**BT_4737 – Pyruvate formate-lyase-activating enzyme (EC 1.97.1.4) in Bacteroides thetaiotaomicron**

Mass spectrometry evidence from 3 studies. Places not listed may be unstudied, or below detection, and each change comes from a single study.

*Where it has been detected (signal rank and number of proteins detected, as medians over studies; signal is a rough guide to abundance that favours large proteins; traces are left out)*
* cultured cells (Bacteroides thetaiotaomicron with Agathobacter rectalis)	no. 980 of 2000 (1 study)
* cultured cells	no. 1000 of 2000 (3 studies, 960 to 1300)

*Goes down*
* whole cells of Bacteroides thetaiotaomicron VPI-5482; rokA (glucokinase) deletion vs wild type: 2.6x (n=5)
* whole cells of Bacteroides thetaiotaomicron VPI-5482; rokA deletion in ppGpp0 background vs ppGpp0 alone: 2.5x (n=6)